== Mus musculus Sec13 Protein SEC13 homolog (entries 1 to 196 of 392) ==

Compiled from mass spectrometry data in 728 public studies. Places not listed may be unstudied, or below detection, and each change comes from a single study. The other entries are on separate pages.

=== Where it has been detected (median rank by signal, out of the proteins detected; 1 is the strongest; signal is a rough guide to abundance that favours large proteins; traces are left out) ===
- calvarial osteoblasts | #240 of 4800 (1 study)
- pancreatic islets | #360 of 5500 (7 studies, 230 to 740)
- Paneth cells (Mus musculus with Salmonella enterica) | #420 of 4600 (1 study)
- Paneth cells | #440 of 4600 (1 study)
- cardiac outflow tract | #520 of 6200 (1 study)
- pericytes | #540 of 5000 (1 study)
- lacrimal gland | #310 of 1500 (1 study)
- tenocytes | #640 of 6200 (1 study)
- 3T3-L1 adipocytes | #460 of 3000 (1 study)
- retinal progenitor cells | #600 of 4700 (1 study)
- peritoneal macrophages | #730 of 6800 (1 study)
- lung fibroblasts | #750 of 7100 (1 study)
- sublingual gland | #610 of 3900 (1 study)
- NCU10K cells | #590 of 3600 (1 study)
- spermatogonia | #840 of 7300 (1 study)
- C2C12 cells | #820 of 6100 (2 studies, 630 to 1000)
- fibroblasts | #850 of 6400 (2 studies, 750 to 960)
- pancreatic epithelial cells | #790 of 5400 (1 study)
- pancreatic cancer cells | #910 of 7100 (1 study)
- Hepa 1-6 cells | #850 of 6100 (2 studies, 520 to 1200)
- prostate | #610 of 3100 (2 studies, 530 to 680)
- colon epithelium (Mus musculus with Citrobacter rodentium) | #900 of 6300 (1 study)
- mammary tumor cells | #590 of 2700 (1 study)
- trachea | #410 of 1300 (1 study)
- cultured microglia | #960 of 7000 (1 study)
- splenic red pulp macrophages | #940 of 6400 (1 study)
- cecum | #770 of 4200 (1 study)
- cortical thymic epithelial cells | #640 of 2900 (1 study)
- pancreas | #830 of 4800 (4 studies, 450 to 1200)
- small cell lung cancer cells | #920 of 5700 (1 study)
- round spermatids | #950 of 6100 (2 studies, 850 to 1000)
- MIN6 cells | #920 of 5600 (2 studies, 600 to 1200)
- kidney glomerulus | #1200 of 8800 (1 study)
- mIMCD-3 cells | #900 of 5100 (2 studies, 820 to 970)
- γδT17 cells | #990 of 6100 (1 study)
- embryonic fibroblasts | #890 of 4800 (26 studies, middle half 700 to 1400)
- germinal vesicle oocytes | #790 of 3800 (2 studies, 760 to 810)
- marginal zone B cells | #900 of 4900 (1 study)
- splenic marginal zone B cells | #910 of 4900 (1 study)
- full-grown oocytes | #740 of 3200 (2 studies, 730 to 740)
- bEnd.3 cells | #960 of 5300 (2 studies, 740 to 1200)
- bone marrow-derived macrophages (Mus musculus with Mycobacterium avium) | #610 of 2100 (1 study)
- AML cells | #1000 of 5600 (1 study)
- MutuDC cells | #1100 of 6400 (1 study)
- renal proximal tubule cells | #620 of 2000 (1 study)
- MPC3 cells | #690 of 2500 (1 study)
- granulosa cells | #780 of 3200 (1 study)
- AML12 cells | #880 of 4100 (3 studies, 880 to 1300)
- hematopoietic progenitor cells | #1100 of 6600 (1 study)
- CLU177 cells | #900 of 4100 (1 study)
- pancreatic cancer organoids | #1000 of 5100 (1 study)
- thoracic aorta | #1200 of 7900 (1 study)
- microglia | #1000 of 5600 (10 studies, middle half 780 to 1200)
- podocytes | #1000 of 5500 (2 studies, 890 to 1200)
- skin | #1100 of 5500 (2 studies, 720 to 1400)
- Hoxb8-derived macrophages | #1000 of 5100 (2 studies, 510 to 1500)
- kidney medullary cells | #920 of 4200 (1 study)
- blood progenitor cells | #1300 of 8300 (1 study)
- lineage-negative bone marrow cells | #900 of 4000 (1 study)
- subcutaneous adipose tissue | #1100 of 6200 (2 studies, 1000 to 1200)
- MII oocytes | #1000 of 5200 (3 studies, 690 to 1100)
- IMG microglial cells | #1300 of 7700 (2 studies, 1200 to 1300)
- stomach | #1300 of 7700 (3 studies, 1200 to 1500)
- Pfa1 cells | #920 of 4100 (1 study)
- diaphragm | #1100 of 6100 (1 study)
- dentate gyrus | #1000 of 4700 (1 study)
- BV-2 cells | #1100 of 6000 (5 studies, 930 to 1700)
- cortical astrocytes | #910 of 3900 (2 studies, 680 to 1200)
- NIH-3T3 cells | #1000 of 4600 (8 studies, middle half 830 to 1700)
- C2C12 myotubes | #900 of 3700 (4 studies, 730 to 1400)
- astrocytes | #1200 of 6800 (2 studies, 1100 to 1300)
- visceral adipose tissue | #1200 of 6300 (2 studies, 1100 to 1300)
- thymus | #1300 of 7800 (3 studies, 1000 to 1700)
- spleen T cells | #870 of 3300 (1 study)
- gastric epithelial cells | #1000 of 4400 (1 study)
- CD8+ T cells | #1200 of 6500 (15 studies, middle half 1000 to 1800)
- brain endothelial cells | #1100 of 4900 (4 studies, 740 to 1800)
- neural progenitor cells | #750 of 2400 (3 studies, 610 to 1400)
- oocytes | #920 of 3600 (5 studies, 340 to 1200)
- bone marrow-derived dendritic cells | #880 of 3200 (1 study)
- liver-recruited macrophages | #1100 of 4600 (1 study)
- activated B cells | #1400 of 7800 (2 studies)
- ML-1 cells | #1300 of 7000 (1 study)
- pre-B cells | #860 of 3000 (2 studies, 500 to 1200)
- primary myoblasts | #1100 of 5000 (2 studies, 780 to 1500)
- embryonic stem cells | #1100 of 5000 (25 studies, middle half 980 to 1300)
- spinal cord macrophages | #1500 of 8400 (1 study)
- cancer-associated fibroblasts | #1200 of 5500 (1 study)
- cytotoxic T cells | #1300 of 6600 (5 studies, 1200 to 1300)
- preCFU-E bone marrow progenitors | #1100 of 4400 (1 study)
- preMegE bone marrow progenitors | #1100 of 4200 (1 study)
- muscle satellite cells | #850 of 2700 (1 study)
- epididymal white adipose tissue | #1100 of 4800 (5 studies, 570 to 1400)
- gastruloids | #1200 of 5000 (1 study)
- NSC-34 cells | #1300 of 6300 (1 study)
- spermatocytes | #1400 of 7000 (1 study)
- late 2-cell embryo | #1200 of 5200 (2 studies)
- aorta | #1000 of 4000 (4 studies, 680 to 2000)
- ovary | #1400 of 6900 (2 studies, 1300 to 1500)
- CD4+ T cells | #1300 of 6600 (8 studies, middle half 1100 to 1600)
- liver sinusoidal endothelial cells | #1300 of 6500 (1 study)
- embryo | #1200 of 5400 (2 studies, 1000 to 1400)
- intestinal organoids | #1100 of 4600 (3 studies, 960 to 1400)
- N9 microglia | #1300 of 6300 (1 study)
- skin fibroblasts | #1200 of 5400 (1 study)
- small intestine | #1300 of 6000 (2 studies, 1100 to 1500)
- mini-oocytes | #1300 of 6000 (1 study)
- 2-cell embryo | #730 of 1800 (2 studies, 700 to 760)
- proximal colon | #1300 of 5900 (1 study)
- ileum | #1300 of 6100 (1 study)
- hepatoma cells | #1600 of 8600 (1 study)
- morula | #840 of 2400 (4 studies, 660 to 1400)
- submandibular gland | #1100 of 3900 (1 study)
- late 1-cell embryo | #1200 of 5200 (2 studies, 1200 to 1300)
- large intestine | #1500 of 7300 (1 study)
- T cells | #1400 of 6100 (3 studies, 1000 to 1600)
- bone marrow pro/pre-B cells | #1100 of 4200 (1 study)
- Hoxb8 progenitor cells | #1200 of 4800 (1 study)
- BMA3.1A7 cells | #1300 of 5500 (1 study)
- Ba/F3 cells | #1200 of 4900 (3 studies, 940 to 1400)
- 1-cell embryo | #790 of 2000 (2 studies, 780 to 810)
- liver | #1200 of 4800 (89 studies, middle half 980 to 1600)
- embryo head | #1500 of 7400 (1 study)
- liver endothelial cells | #1100 of 4100 (1 study)
- spinal cord neural stem cells | #1300 of 5400 (1 study)
- intestinal epithelial cells | #1500 of 7300 (1 study)
- pancreatic ductal adenocarcinoma xenograft (Homo sapiens with Mus musculus) | #950 of 2800 (1 study)
- lymph node T cells | #1500 of 7000 (1 study)
- distal colon | #1400 of 6000 (1 study)
- neocortex | #1300 of 5100 (1 study)
- activated CD4+ T cells | #1200 of 4600 (2 studies, 1000 to 1500)
- colon epithelial cells | #1300 of 4700 (5 studies, 1100 to 1600)
- naive CD8+ T cells | #1300 of 4700 (2 studies, 760 to 1800)
- peritoneal mast cells | #1300 of 4700 (1 study)
- thalamus | #1700 of 8800 (1 study)
- intestine | #1400 of 6000 (4 studies, 1200 to 1700)
- GT1-7 cells | #1100 of 3700 (1 study)
- kidney | #1300 of 5100 (25 studies, middle half 1200 to 1800)
- B16-F10 cells | #1600 of 7400 (1 study)
- C2C12 myoblasts | #790 of 1700 (1 study)
- 4-cell embryo | #800 of 1700 (4 studies, 590 to 1300)
- neural stem cells | #1200 of 4000 (3 studies, 1100 to 1400)
- jejunum | #1300 of 4500 (4 studies, 710 to 2700)
- nucleus pulposus | #1300 of 4300 (1 study)
- B16 cells | #1500 of 5600 (1 study)
- RAW264.7 cells | #1400 of 5300 (3 studies, 1200 to 1500)
- dorsal root ganglion | #1700 of 7900 (3 studies, 1600 to 2100)
- colon | #1100 of 3300 (12 studies, middle half 840 to 1500)
- lens | #1100 of 3100 (2 studies, 1000 to 1100)
- primary neurons | #1900 of 9200 (1 study)
- 8-cell embryo | #860 of 1900 (4 studies, 610 to 1400)
- lens fiber cells | #960 of 2300 (1 study)
- reprogrammed hepatocytes | #1200 of 3800 (1 study)
- cochlea | #710 of 1300 (1 study)
- blastocyst | #1300 of 4300 (4 studies, 720 to 2400)
- cortical neurons | #1500 of 5500 (7 studies, 920 to 4200)
- hematopoietic stem cells | #1400 of 5100 (2 studies, 760 to 2100)
- gonadal adipose tissue | #1600 of 6400 (1 study)
- testis | #1500 of 5500 (8 studies, middle half 1200 to 1900)
- bone marrow-derived macrophages | #1400 of 5100 (11 studies, middle half 1300 to 1900)
- fetal liver HSPCs | #1200 of 3800 (1 study)
- B cells | #1600 of 6000 (3 studies, 1600 to 4000)
- pulmonary artery smooth muscle cells | #960 of 2200 (1 study)
- head | #1600 of 5800 (1 study)
- T-cell blasts | #1300 of 4100 (1 study)
- sciatic nerve | #1500 of 5500 (6 studies, 1000 to 2200)
- TtT/GF cells | #910 of 2000 (1 study)
- Neuro-2a cells | #1700 of 6900 (3 studies, 1300 to 1900)
- lung adenocarcinoma cells | #1500 of 5500 (1 study)
- inhibitory forebrain neurons | #1300 of 3800 (1 study)
- paw skin | #1700 of 6900 (2 studies, 1400 to 2000)
- metaphase II oocytes | #850 of 1600 (1 study)
- lung neutrophils | #1400 of 4200 (1 study)
- embryonic cerebral cortex | #1700 of 6200 (2 studies, 1400 to 2000)
- lymph node fibroblastic reticular cells | #1100 of 2800 (1 study)
- tail tendon | #1000 of 2300 (1 study)
- spleen | #1700 of 6600 (11 studies, middle half 1500 to 1800)
- cortico-hippocampal neurons | #1300 of 3800 (1 study)
- J774A.1 cells | #1700 of 5900 (1 study)
- posterior presomitic mesoderm | #1800 of 7400 (1 study)
- osteoclasts | #1300 of 3400 (1 study)
- E0771 cells | #1700 of 6000 (1 study)
- anterior presomitic mesoderm | #1900 of 7500 (1 study)
- subcutaneous white adipose tissue | #1700 of 6100 (3 studies, 1200 to 1700)
- natural killer cells | #1500 of 4600 (2 studies, 880 to 2100)
- CT26 cells | #1000 of 2100 (1 study)
- corpus callosum | #1600 of 5100 (2 studies, 990 to 2100)
- glomerular endothelial cells | #1400 of 4000 (1 study)
- iKras PDAC cells | #1600 of 5100 (1 study)
- peritoneal exudate cells | #1500 of 4700 (1 study)
- LLC cells | #1600 of 5500 (1 study)
- tendon | #1100 of 2300 (1 study)
- aortic root | #1100 of 2400 (1 study)
- somites | #1900 of 7500 (1 study)
- Hoxb8-FL cells | #1100 of 2600 (1 study)
- preosteoclasts | #1700 of 5600 (1 study)